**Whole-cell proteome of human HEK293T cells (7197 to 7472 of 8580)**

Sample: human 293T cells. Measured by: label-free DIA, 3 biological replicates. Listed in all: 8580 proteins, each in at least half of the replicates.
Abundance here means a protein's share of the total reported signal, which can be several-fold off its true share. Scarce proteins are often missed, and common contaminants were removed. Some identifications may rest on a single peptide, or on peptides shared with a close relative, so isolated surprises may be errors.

7197. ANKRD27 | 4.6 ppm
7198. HEY2/HEY1 | 4.6 ppm
7199. ZHX3 | 4.6 ppm
7200. IFT57 | 4.6 ppm
7201. USP46 | 4.6 ppm
7202. SLC39A9 | 4.6 ppm
7203. FAM219A | 4.6 ppm
7204. ABL1 | 4.6 ppm
7205. NAAA | 4.6 ppm
7206. TOPORS | 4.5 ppm
7207. SGPP1 | 4.5 ppm
7208. KCTD10 | 4.5 ppm
7209. WDR24 | 4.5 ppm
7210. PCNX3 | 4.5 ppm
7211. RASA2 | 4.5 ppm
7212. AJUBA | 4.5 ppm
7213. RIPK2 | 4.5 ppm
7214. BRCA2 | 4.5 ppm
7215. GALNT6 | 4.5 ppm
7216. DOCK1 | 4.5 ppm
7217. SPEG | 4.5 ppm, detected in 2 of 3
7218. TBC1D17 | 4.5 ppm
7219. BBS4 | 4.5 ppm
7220. C9orf72 | 4.5 ppm
7221. NAGPA | 4.5 ppm
7222. TRIM5 | 4.5 ppm
7223. RAB3A | 4.5 ppm
7224. ZNF174 | 4.5 ppm
7225. FGD2 | 4.5 ppm, detected in 2 of 3
7226. RUSF1 | 4.5 ppm
7227. MTO1 | 4.5 ppm
7228. EPHA4 | 4.5 ppm
7229. PECAM1 | 4.5 ppm
7230. CARD8 | 4.5 ppm
7231. MLX | 4.5 ppm
7232. CPA1 | 4.5 ppm
7233. NADK | 4.5 ppm
7234. SLC27A3 | 4.4 ppm
7235. PLEKHG2 | 4.4 ppm
7236. CECR2 | 4.4 ppm
7237. DPAGT1 | 4.4 ppm
7238. ZBTB2 | 4.4 ppm
7239. ZNF654 | 4.4 ppm
7240. OTUB2 | 4.4 ppm
7241. ZNF460 | 4.4 ppm
7242. PEX13 | 4.4 ppm
7243. KCTD18 | 4.4 ppm
7244. CTDSP1 | 4.4 ppm
7245. BCAR3 | 4.4 ppm
7246. STARD3 | 4.4 ppm
7247. OASL | 4.4 ppm
7248. MON1B | 4.4 ppm
7249. ZMYND19 | 4.4 ppm
7250. HMBOX1 | 4.4 ppm
7251. MAP3K1 | 4.4 ppm, detected in 2 of 3
7252. FCGRT | 4.4 ppm
7253. CDKN1B | 4.4 ppm
7254. SLC26A6 | 4.4 ppm
7255. CBLB | 4.4 ppm
7256. TBC1D20 | 4.4 ppm
7257. INO80 | 4.4 ppm
7258. CDR2L | 4.4 ppm
7259. LENG9 | 4.4 ppm
7260. NDUFAF6 | 4.4 ppm
7261. IRS2 | 4.4 ppm
7262. RAB36 | 4.3 ppm
7263. GPATCH2 | 4.3 ppm
7264. FRA10AC1 | 4.3 ppm
7265. AIFM2 | 4.3 ppm
7266. PREX1 | 4.3 ppm
7267. RTTN | 4.3 ppm
7268. ZNF516 | 4.3 ppm
7269. THEM4 | 4.3 ppm
7270. TMEM50B | 4.3 ppm
7271. RHBDD2 | 4.3 ppm
7272. PLAUR | 4.3 ppm
7273. CAPN5 | 4.3 ppm
7274. EPDR1 | 4.3 ppm
7275. IFT70A | 4.3 ppm
7276. RAB33B | 4.3 ppm
7277. FOXJ2 | 4.3 ppm
7278. C16orf87 | 4.3 ppm
7279. ADAMTS1 | 4.3 ppm
7280. CYBRD1 | 4.3 ppm
7281. GSDMD | 4.3 ppm
7282. CEP72 | 4.3 ppm
7283. EPC2 | 4.3 ppm
7284. KHNYN | 4.3 ppm
7285. EFNB2 | 4.3 ppm
7286. NDFIP2 | 4.3 ppm
7287. NUDT8 | 4.3 ppm
7288. ATXN1L | 4.3 ppm
7289. RFXAP | 4.3 ppm
7290. LY6E | 4.3 ppm
7291. STC2 | 4.3 ppm
7292. TLR3 | 4.2 ppm, detected in 2 of 3
7293. ZKSCAN4/ZKSCAN3 | 4.2 ppm
7294. NRP1 | 4.2 ppm
7295. DOCK5 | 4.2 ppm
7296. GREM1 | 4.2 ppm, detected in 2 of 3
7297. PATZ1 | 4.2 ppm
7298. TBCK | 4.2 ppm
7299. TICRR | 4.2 ppm
7300. BBS7 | 4.2 ppm
7301. RC3H1 | 4.2 ppm
7302. SLC39A11 | 4.2 ppm
7303. ITPR1 | 4.2 ppm
7304. RALGAPA2 | 4.2 ppm
7305. PPP3CC | 4.2 ppm
7306. UBE2L6 | 4.2 ppm
7307. CEP152 | 4.2 ppm
7308. TRAF7 | 4.2 ppm
7309. PTPMT1 | 4.2 ppm
7310. USP30 | 4.2 ppm
7311. TUBD1 | 4.2 ppm
7312. ATP7A | 4.2 ppm
7313. ZIC5 | 4.2 ppm
7314. ARSB | 4.2 ppm
7315. DLG5 | 4.2 ppm
7316. MYO7B | 4.1 ppm
7317. BCORL1 | 4.1 ppm
7318. ZNFX1 | 4.1 ppm
7319. PTCD2 | 4.1 ppm
7320. PLCL2 | 4.1 ppm
7321. ID3 | 4.1 ppm
7322. ST3GAL1 | 4.1 ppm
7323. NOL3 | 4.1 ppm
7324. KSR1 | 4.1 ppm
7325. KBTBD7 | 4.1 ppm
7326. FBXL6 | 4.1 ppm
7327. ENTPD6 | 4.1 ppm
7328. CYBC1 | 4.1 ppm
7329. SNX33 | 4.1 ppm
7330. TYW3 | 4.1 ppm
7331. ABHD4 | 4.1 ppm
7332. MOCS1 | 4.1 ppm
7333. KCTD7 | 4.1 ppm
7334. E2F5 | 4.1 ppm, detected in 2 of 3
7335. SLC2A6 | 4.1 ppm
7336. ERICH5 | 4.1 ppm
7337. GANC | 4.1 ppm
7338. FSTL1 | 4.1 ppm
7339. GEN1 | 4.1 ppm
7340. TBC1D25 | 4.1 ppm
7341. APPL2 | 4.1 ppm
7342. AFAP1 | 4.1 ppm
7343. KLF5 | 4.1 ppm
7344. GSPT2 | 4.1 ppm, detected in 2 of 3
7345. DMAC2L | 4.1 ppm
7346. GATA4 | 4.1 ppm
7347. FAT2 | 4.1 ppm
7348. ZNF146 | 4.1 ppm
7349. STK17A | 4.1 ppm
7350. PPP1R3D | 4.1 ppm
7351. TBX3 | 4.1 ppm
7352. MOB2 | 4 ppm
7353. TTYH3 | 4 ppm, detected in 2 of 3
7354. TM7SF3 | 4 ppm
7355. PKIG | 4 ppm
7356. RFLNB | 4 ppm
7357. UBOX5 | 4 ppm
7358. HYCC2 | 4 ppm
7359. IFT80 | 4 ppm
7360. LRCH4 | 4 ppm
7361. LYSMD2 | 4 ppm
7362. DNAJC16 | 4 ppm
7363. RBPMS | 4 ppm
7364. QSOX1 | 4 ppm
7365. ADAM15 | 4 ppm
7366. SMYD3 | 4 ppm
7367. RNF6 | 4 ppm
7368. GPR89A/GPR89B | 4 ppm
7369. ABHD5 | 4 ppm
7370. PERP | 4 ppm
7371. MLLT10 | 4 ppm
7372. GTPBP2 | 4 ppm
7373. FAM83H | 4 ppm
7374. ITFG1 | 4 ppm
7375. ZBTB7B | 4 ppm
7376. RND3 | 4 ppm
7377. ARHGAP29 | 4 ppm
7378. ZNF800 | 4 ppm
7379. MLLT6 | 4 ppm
7380. PGGHG | 4 ppm
7381. SPATA33 | 4 ppm
7382. RHPN2 | 4 ppm
7383. LCORL | 4 ppm
7384. LOC400499 | 4 ppm
7385. REEP6 | 4 ppm
7386. MECOM | 4 ppm
7387. CENPQ | 4 ppm
7388. BASP1 | 4 ppm
7389. CPAP | 4 ppm
7390. WDR47 | 4 ppm
7391. DTNB | 4 ppm
7392. SORL1 | 4 ppm
7393. NET1 | 4 ppm
7394. PXDN | 4 ppm
7395. PCSK9 | 3.9 ppm
7396. SLC37A3 | 3.9 ppm
7397. CHTF8 | 3.9 ppm
7398. CIAO2A | 3.9 ppm
7399. TCHP | 3.9 ppm
7400. CSPP1 | 3.9 ppm
7401. MAP2K5 | 3.9 ppm
7402. TNFAIP3 | 3.9 ppm
7403. TAP2 | 3.9 ppm
7404. PEX26 | 3.9 ppm
7405. SETX | 3.9 ppm
7406. GSTA4 | 3.9 ppm
7407. RAD9A | 3.9 ppm
7408. MVB12B | 3.9 ppm
7409. GAP43 | 3.9 ppm
7410. STX16 | 3.9 ppm
7411. STK33 | 3.9 ppm
7412. RAB4B | 3.9 ppm
7413. FBXO45 | 3.9 ppm
7414. DAPK1 | 3.9 ppm
7415. PHF12 | 3.9 ppm
7416. KAZN | 3.9 ppm
7417. ABCC2 | 3.9 ppm, detected in 2 of 3
7418. VANGL2 | 3.9 ppm
7419. SDHAF2 | 3.9 ppm
7420. COL25A1 | 3.9 ppm
7421. MYADM | 3.9 ppm
7422. CLUAP1 | 3.9 ppm
7423. UBN2 | 3.9 ppm
7424. SCEL | 3.9 ppm
7425. MTARC2 | 3.9 ppm
7426. CSGALNACT2 | 3.9 ppm
7427. DXO | 3.9 ppm
7428. HPGD | 3.9 ppm
7429. ARHGAP27 | 3.9 ppm
7430. SPPL2B | 3.9 ppm
7431. CDIN1 | 3.9 ppm
7432. NEDD4L | 3.9 ppm
7433. SAMSN1 | 3.8 ppm
7434. SMARCA2 | 3.8 ppm
7435. SYDE1 | 3.8 ppm
7436. TSTD1 | 3.8 ppm, detected in 2 of 3
7437. TMEM63A | 3.8 ppm
7438. CCDC90B | 3.8 ppm
7439. FHIP1B | 3.8 ppm
7440. PTPN13 | 3.8 ppm
7441. RNF115 | 3.8 ppm
7442. ZBTB40 | 3.8 ppm
7443. EPHA2 | 3.8 ppm
7444. AEBP2 | 3.8 ppm
7445. ZBTB14 | 3.8 ppm
7446. CCN1 | 3.8 ppm
7447. BCL2L1 | 3.8 ppm
7448. SLC7A6 | 3.8 ppm
7449. ARL5B | 3.8 ppm
7450. USP6NL | 3.8 ppm
7451. TIMP2 | 3.8 ppm
7452. IFIT1 | 3.8 ppm
7453. INPP4B | 3.8 ppm
7454. SIPA1L1 | 3.8 ppm
7455. NAPRT | 3.8 ppm
7456. DUSP19 | 3.8 ppm
7457. PLEKHG4 | 3.8 ppm
7458. PPP1R12B | 3.8 ppm
7459. ZNF680 | 3.8 ppm
7460. EXTL2 | 3.8 ppm
7461. RILPL1 | 3.8 ppm
7462. CPTP | 3.8 ppm
7463. SDSL | 3.8 ppm
7464. SMOX | 3.8 ppm
7465. KLHL7 | 3.8 ppm
7466. SNX21 | 3.8 ppm
7467. MMAA | 3.7 ppm
7468. SLC7A2 | 3.7 ppm
7469. TAB3 | 3.7 ppm
7470. NDUFA1 | 3.7 ppm
7471. CASZ1 | 3.7 ppm
7472. ZBTB24 | 3.7 ppm